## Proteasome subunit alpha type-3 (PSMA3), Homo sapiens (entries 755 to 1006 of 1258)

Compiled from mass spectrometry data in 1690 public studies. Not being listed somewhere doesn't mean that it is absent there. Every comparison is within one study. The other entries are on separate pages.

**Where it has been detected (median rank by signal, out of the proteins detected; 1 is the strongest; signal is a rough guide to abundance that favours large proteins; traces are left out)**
* type 1 skeletal muscle fibers; no. 660 of 1900 (1 study)
* frontal cortex; no. 900 of 3500 (6 studies, 430 to 1500)
* olfactory bulb; no. 840 of 3000 (2 studies, 690 to 1000)
* left ventricle myocardium; no. 800 of 2700 (2 studies, 590 to 1000)
* adrenal gland; no. 1200 of 6300 (3 studies, 960 to 1900)
* C-33 A cells; no. 560 of 1400 (1 study)
* dental pulp stem cells; no. 1000 of 4400 (1 study)
* proximal tubular epithelial cells; no. 1200 of 6400 (1 study)
* interventricular septum; no. 1100 of 5400 (1 study)
* A549-hACE2 cells (Homo sapiens with Severe acute respiratory syndrome coronavirus 2); no. 1300 of 6700 (1 study)
* urothelial cells (Homo sapiens with BK polyomavirus); no. 1300 of 7500 (1 study)
* A549-hACE2 cells; no. 1300 of 6700 (1 study)
* oral squamous cell carcinoma; no. 1000 of 4600 (1 study)
* gingival crevicular fluid (Homo sapiens with microbial community); no. 770 of 2500 (1 study)
* glomerulus; no. 630 of 1600 (6 studies, 240 to 1100)
* cartilage; no. 390 of 620 (1 study)
* HBLAK cells; no. 770 of 2400 (1 study)
* CHP-212 cells; no. 690 of 1900 (1 study)
* NCH82 cells; no. 800 of 2600 (1 study)
* lung microvascular endothelial cells; no. 1100 of 4600 (1 study)
* hippocampus; no. 1000 of 4100 (4 studies, 640 to 1500)
* cerebral cortex; no. 1100 of 4600 (6 studies, 360 to 1700)
* Huh7 cells (Homo sapiens with Dengue virus); no. 680 of 1800 (1 study)
* HEK293T cells (Homo sapiens with Severe acute respiratory syndrome coronavirus 2); no. 1200 of 5200 (1 study)
* heart; no. 840 of 2800 (5 studies, 250 to 980)
* hCMEC/D3 cells; no. 1200 of 5500 (2 studies, 490 to 1900)
* vagina (microbial community with Homo sapiens); no. 360 of 520 (1 study)
* breast lobules; no. 480 of 900 (1 study)
* HMC3 cells; no. 1500 of 8100 (2 studies, 1200 to 1700)
* esophagus; no. 950 of 3400 (5 studies, 450 to 1100)
* meibomian gland carcinoma cells; no. 1000 of 3800 (1 study)
* type 2 skeletal muscle fibers; no. 710 of 1900 (1 study)
* D283 Med cells; no. 1600 of 9600 (1 study)
* BT12 cells; no. 790 of 2400 (1 study)
* thyroid; no. 720 of 1900 (2 studies, 510 to 920)
* duodenum; no. 600 of 1300 (2 studies, 440 to 760)
* gastric tumor tissue immune cells; no. 660 of 1600 (1 study)
* SU.86.86 cells; no. 1500 of 7900 (1 study)
* colon mucosa; no. 1000 of 3700 (4 studies, 800 to 1100)
* VL-17A cells; no. 1300 of 6100 (1 study)
* heart left ventricle; no. 920 of 3100 (5 studies, 470 to 1100)
* aortic valve; no. 1000 of 3800 (1 study)
* placental villi; no. 950 of 3200 (1 study)
* low-grade serous ovarian carcinoma cell lines; no. 1200 of 5500 (1 study)
* saliva; no. 480 of 820 (5 studies, 190 to 530)
* amnion; no. 770 of 2100 (1 study)
* brain; no. 1200 of 4700 (5 studies, 740 to 1800)
* cerebellar cortex; no. 570 of 1100 (2 studies, 280 to 870)
* amygdala; no. 710 of 1700 (1 study)
* pancreatic tumor stroma; no. 750 of 1900 (1 study)
* VM-Cub-1 cells; no. 840 of 2400 (1 study)
* LN-229 cells; no. 760 of 2000 (2 studies, 640 to 890)
* neuroblastoma cells; no. 690 of 1600 (3 studies, 260 to 770)
* gastric tumor tissue; no. 670 of 1500 (1 study)
* high-grade glioma; no. 1000 of 3500 (2 studies, 940 to 1100)
* prostate; no. 880 of 2500 (4 studies, 440 to 1000)
* KYSE-270 cells; no. 1600 of 8300 (1 study)
* gingiva; no. 670 of 1400 (1 study)
* RD cells (Homo sapiens with Enterovirus A71); no. 900 of 2600 (1 study)
* blood platelets; no. 900 of 2600 (4 studies, 430 to 2200)
* right atrial appendage; no. 1100 of 3900 (1 study)
* femoral artery; no. 1100 of 3600 (1 study)
* endometrium; no. 1100 of 4000 (1 study)
* HCCLM3 cells; no. 1400 of 5800 (1 study)
* MDA-MB-231-LM2 cells; no. 1400 of 5600 (1 study)
* urinary bladder; no. 1000 of 3100 (2 studies, 480 to 1500)
* SW1710 cells; no. 910 of 2500 (1 study)
* craniopharyngioma; no. 1100 of 3600 (1 study)
* saliva (microbial community with Homo sapiens); no. 610 of 1100 (1 study)
* Tig120 fibroblasts; no. 1100 of 3500 (1 study)
* glioblastoma stem cells; no. 990 of 2900 (2 studies, 720 to 1300)
* fibroblasts (Homo sapiens with Human betaherpesvirus 5); no. 1500 of 6900 (1 study)
* lymph node; no. 830 of 2000 (1 study)
* glomeruli; no. 740 of 1600 (3 studies, 130 to 800)
* myospheres; no. 920 of 2500 (1 study)
* amniotic fluid cells; no. 880 of 2200 (2 studies, 710 to 1000)
* naive pluripotent stem cells; no. 1200 of 4300 (1 study)
* oocytes; no. 810 of 1900 (1 study)
* HEK293T cells (Homo sapiens with Human immunodeficiency virus 1); no. 560 of 890 (1 study)
* breast; no. 960 of 2600 (5 studies, 680 to 1300)
* gastric tumor stroma; no. 740 of 1500 (1 study)
* diffuse intrinsic pontine glioma cells; no. 960 of 2600 (1 study)
* HCC38 cells; no. 590 of 960 (1 study)
* appendix; no. 850 of 2000 (1 study)
* endometrial organoids; no. 620 of 1100 (1 study)
* C1R cells; no. 900 of 2200 (1 study)
* cerebellum; no. 1200 of 3700 (5 studies, 980 to 1800)
* carotid atherosclerotic plaque; no. 1100 of 3000 (2 studies, 760 to 1400)
* Patu-T cells; no. 1000 of 2800 (1 study)
* chorionic villi; no. 540 of 770 (1 study)
* sural nerve; no. 590 of 920 (1 study)
* K029A cells; no. 1600 of 6600 (1 study)
* bile duct; no. 1300 of 4600 (1 study)
* dorsolateral prefrontal cortex; no. 1000 of 2800 (1 study)
* neural retina; no. 570 of 810 (1 study)
* Purkinje cells; no. 1200 of 3400 (1 study)
* cardiac microtissue; no. 1100 of 3300 (1 study)
* seminal vesicle; no. 850 of 1800 (1 study)
* TT cells; no. 1800 of 8100 (1 study)
* COR-L24 cells; no. 1900 of 8500 (1 study)
* right ventricle myocardium; no. 1000 of 2600 (1 study)
* maternal-fetal contact region; no. 700 of 1200 (1 study)
* differentiated neural progenitor cells; no. 1600 of 5900 (1 study)
* placental villi (Homo sapiens with Zika virus); no. 1200 of 3200 (1 study)
* lymphoblastoid cells; no. 1200 of 3600 (2 studies, 1100 to 1400)
* embryo; no. 710 of 1200 (1 study)
* white matter; no. 1000 of 2600 (5 studies, 860 to 1500)
* kidney tubulointerstitium; no. 1700 of 6800 (1 study)
* Expi293F cells; no. 1200 of 3400 (1 study)
* SK-BR-3 cells; no. 1500 of 5600 (3 studies, 910 to 1900)
* premotor cortex; no. 1300 of 3700 (1 study)
* urine; no. 970 of 2100 (2 studies, 580 to 1400)
* 1411H cells; no. 960 of 2100 (1 study)
* glioblastoma primary cells; no. 1200 of 3200 (1 study)
* menstrual blood-derived mesenchymal stem cells; no. 770 of 1300 (1 study)
* cultured breast cell line; no. 1800 of 6900 (1 study)
* MCF7-TR cells; no. 800 of 1300 (1 study)
* temporal cortex; no. 1600 of 4800 (2 studies, 930 to 2200)
* epiretinal membrane; no. 770 of 1200 (1 study)
* spleen; no. 1300 of 3200 (1 study)
* mitral valve; no. 1200 of 3000 (1 study)
* SW480 and SW620 cells; no. 1400 of 3700 (1 study)
* iris; no. 1200 of 2800 (1 study)
* OCI-Ly1 cells; no. 2000 of 7900 (1 study)
* prefrontal cortex; no. 930 of 1600 (3 studies, 480 to 1100)
* blood serum; no. 850 of 1300 (1 study)
* RC-K8 cells; no. 2100 of 7800 (1 study)
* LM2 cells; no. 2100 of 7400 (1 study)
* epithelial cells; no. 1300 of 2900 (1 study)
* left atrial appendage; no. 1100 of 2200 (1 study)
* anus; no. 1300 of 2600 (1 study)
* surgical drain fluid; no. 1000 of 1700 (1 study)
* SUIT-2.028 cells; no. 1000 of 1700 (1 study)
* carotid artery; no. 1200 of 2200 (1 study)
* HFE cells; no. 1100 of 1700 (1 study)
* paraganglioma; no. 1600 of 3500 (1 study)
* occipital cortex; no. 1700 of 3800 (1 study)
* trigeminal ganglion; no. 1300 of 2300 (1 study)
* medulla oblongata; no. 1500 of 2900 (1 study)
* ReN-derived astrocytes; no. 1400 of 2300 (1 study)
* parietal cortex; no. 1800 of 3700 (1 study)
* intracellular in epithelial cells (Pseudomonas aeruginosa with Homo sapiens); no. 2000 of 4200 (1 study)
* temporal lobe; no. 1900 of 3800 (1 study)
* NCI-H929 cells; no. 3100 of 8500 (1 study)
* low-grade serous ovarian cancer cells; no. 2000 of 3400 (1 study)
* JJN-3 cells; no. 3400 of 8400 (1 study)
* HFF cells infected with parasites (Toxoplasma gondii with Homo sapiens); no. 2600 of 4000 (1 study)

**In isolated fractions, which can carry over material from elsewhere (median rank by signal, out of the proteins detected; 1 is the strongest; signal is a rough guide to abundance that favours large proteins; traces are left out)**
* LNCaP cells, extracellular vesicles; no. 35 of 3800 (1 study)
* IMR-90 cells, soluble fraction; no. 50 of 7100 (1 study)
* cingulate gyrus, sarkosyl-insoluble fraction; no. 34 of 1100 (1 study)
* PC-3 cells, extracellular vesicles; no. 76 of 3600 (1 study)
* LS1034 cells, culture medium; no. 110 of 5700 (1 study)
* Brodmann area 39 cortex, sarkosyl-insoluble fraction; no. 55 of 1200 (1 study)
* apoptotic bodies, extracellular vesicles; no. 76 of 2200 (1 study)
* SW480 cells, culture medium; no. 100 of 3700 (2 studies, 65 to 140)
* AGS cells, extracellular vesicles; no. 81 of 1400 (1 study)
* red blood cells, membranes; no. 64 of 770 (2 studies, 53 to 74)
* AGS cells, extracellular vesicles (Homo sapiens with Helicobacter pylori); no. 92 of 1600 (1 study)
* HEK293T cells, extracellular vesicles; no. 110 of 2100 (2 studies, 110 to 120)
* breast fibroblasts, extracellular vesicles; no. 84 of 1100 (1 study)
* red blood cells, membrane vesicles; no. 54 of 410 (1 study)
* pancreatic ductal adenocarcinoma cells, secretome; no. 150 of 3100 (1 study)
* HPDE cells, culture medium; no. 130 of 2000 (1 study)
* colorectal cancer cell lines, culture medium; no. 190 of 4100 (1 study)
* lung cancer cell lines, culture medium; no. 190 of 4100 (1 study)
* COLO 205 cells, culture medium; no. 140 of 2200 (1 study)
* ASC52telo cells, extracellular vesicles; no. 180 of 3700 (1 study)
* lung microvascular endothelial cells, culture medium; no. 53 of 300 (1 study)
* BEAS-2B cells, cytoplasm; no. 200 of 3800 (1 study)
* MDA-MB-231 cells, membranes; no. 210 of 4300 (1 study)
* melanoma cells, 40S ribosomal subunits; no. 70 of 460 (1 study)
* 3D bone model, culture medium; no. 160 of 2300 (1 study)
* BxPC-3 cells, culture medium; no. 170 of 2600 (1 study)
* pancreatic cancer cells, culture medium; no. 120 of 1300 (1 study)
* HEK293F cells, cytoplasm; no. 280 of 5700 (1 study)
* HEK293F cells, cytosol; no. 200 of 2900 (1 study)
* Huh7 cells, cytoplasm; no. 290 of 5700 (1 study)
* pancreatic cancer stem cells, culture medium; no. 140 of 1400 (1 study)
* K562 cells, NP-40-soluble fraction; no. 290 of 5400 (1 study)
* MDA-MB-231 cells, cytosol; no. 260 of 4200 (1 study)
* HNSCC cell lines, culture medium; no. 220 of 3000 (1 study)
* HCT116 cells, culture medium; no. 200 of 2400 (2 studies, 150 to 250)
* HepG2 cells, culture medium; no. 140 of 1100 (1 study)
* RKO cells, culture medium; no. 190 of 2200 (1 study)
* activated naive B cells, cytoplasm; no. 98 of 560 (1 study)
* H522 cells, culture medium; no. 150 of 1300 (1 study)
* OMM2.5 cells, extracellular vesicles; no. 170 of 1600 (1 study)
* BLaER1 cells, chromatin; no. 290 of 4800 (1 study)
* RL95-2 cells, extracellular vesicles; no. 160 of 1400 (1 study)
* pancreatic cancer cell lines, culture medium; no. 270 of 4100 (1 study)
* hippocampus, lysis buffer extract; no. 280 of 4300 (1 study)
* HCC4018 cells, culture medium; no. 170 of 1500 (1 study)
* MIA PaCa-2 cells, culture medium; no. 220 of 2600 (2 studies, 200 to 240)
* 16HBE14o- cells, extracellular vesicles; no. 130 of 830 (1 study)
* AC16 cells, extracellular vesicles; no. 200 of 2000 (1 study)
* MIA PaCa-2 cells, membranes; no. 210 of 2300 (1 study)
* umbilical vein endothelial cells, mitochondria; no. 240 of 2900 (1 study)
* myotubes, culture medium; no. 230 of 2500 (1 study)
* vascular smooth muscle cells, extracellular vesicles; no. 220 of 2300 (2 studies, 200 to 240)
* Huh7 cells, culture medium; no. 170 of 1400 (1 study)
* DiFi cells, extracellular nanoparticles; no. 170 of 1300 (1 study)
* NCI-H2081 cells, culture medium; no. 180 of 1400 (1 study)
* endometrial tumor, extracellular vesicles; no. 140 of 900 (1 study)
* mesenchymal stromal cells, extracellular vesicles; no. 220 of 2200 (1 study)
* MCF-7 cells, culture medium; no. 110 of 580 (1 study)
* breast cancer cell lines, culture medium; no. 180 of 1500 (1 study)
* HT-29 cells, culture medium; no. 220 of 2200 (1 study)
* HaCaT cells, culture medium; no. 160 of 1100 (1 study)
* HUVEC, culture medium; no. 280 of 3100 (1 study)
* monocyte-derived macrophages, culture medium; no. 150 of 930 (1 study)
* THP-1 macrophages, culture medium; no. 170 of 1100 (2 studies, 130 to 200)
* cancer-associated fibroblasts, culture medium; no. 320 of 4100 (1 study)
* endothelial cells, extracellular vesicles; no. 170 of 1100 (1 study)
* spinal microtissues, culture medium; no. 150 of 830 (1 study)
* foreskin fibroblasts, nucleus; no. 340 of 4500 (1 study)
* umbilical vein endothelial cells, mitochondria (Homo sapiens with Acinetobacter baumannii); no. 270 of 2600 (1 study)
* brain microvascular endothelial cells, extracellular vesicles (Homo sapiens with Escherichia coli); no. 190 of 1200 (1 study)
* foreskin fibroblasts, cytoplasm; no. 420 of 5900 (1 study)
* frontal cortex, sarkosyl-insoluble fraction; no. 250 of 2100 (1 study)
* MCF-7 cells, extracellular vesicles; no. 250 of 2000 (2 studies, 190 to 310)
* PANC-1 cells, culture medium; no. 260 of 2200 (2 studies, 240 to 290)
* HBEC34-KT cells, culture medium; no. 210 of 1400 (1 study)
* MDA-MB-468 cells, culture medium; no. 280 of 2400 (1 study)
* H1650 cells, culture medium; no. 160 of 730 (1 study)
* Jurkat cells, extracellular vesicles; no. 320 of 3100 (2 studies, 100 to 540)
* MEG-01 cells, secretome; no. 280 of 2300 (1 study)
* nasal epithelial cells, mucus; no. 370 of 4000 (1 study)
* bronchial epithelial cells, mucus; no. 370 of 4000 (1 study)
* amniotic epithelial cells, culture medium; no. 180 of 890 (1 study)
* HEK293T cells, gel filtration complex fractions; no. 230 of 1500 (1 study)
* brain microvascular endothelial cells, culture medium; no. 250 of 1700 (1 study)
* Caco-2 cells, culture medium; no. 270 of 2100 (2 studies, 240 to 300)
* induced pluripotent stem cells, culture medium; no. 240 of 1600 (1 study)
* SW1573 cells, culture medium; no. 190 of 970 (1 study)
* lung, soluble fraction; no. 300 of 2300 (1 study)
* A549 cells, late endosomes (Homo sapiens with Influenza A virus); no. 530 of 7200 (1 study)
* N/TERT keratinocytes, culture medium; no. 170 of 740 (1 study)
* keratinocytes, culture medium; no. 230 of 1400 (2 studies, 190 to 280)
* fibroblasts, cytosol (Homo sapiens with Murine respirovirus); no. 480 of 5900 (1 study)
* kidney organoids, cellular fraction; no. 400 of 4100 (1 study)
* SUIT-2 cells, culture medium; no. 280 of 1900 (1 study)
* MHCC97L cells, culture medium; no. 210 of 1100 (1 study)
* PLB-985 cells, extracellular vesicles (Homo sapiens with Aspergillus fumigatus); no. 250 of 1500 (1 study)
* blood serum, depleted of abundant proteins; no. 220 of 1200 (1 study)
* PLB-985 cells, extracellular vesicles; no. 250 of 1500 (1 study)
* fibroblasts, cytosol; no. 510 of 6100 (1 study)
* THP-1 cells, culture medium; no. 290 of 2000 (1 study)
* iPSC-derived cardiomyocytes, culture medium; no. 260 of 1500 (1 study)
* MDA-MB-231 cells, culture medium; no. 340 of 2700 (3 studies, 310 to 450)
* A549 cells, culture medium; no. 370 of 2900 (2 studies, 320 to 420)
* SiHa cells, cytoplasm; no. 320 of 2200 (1 study)
* HEK293 cells, soluble fraction; no. 450 of 4300 (1 study)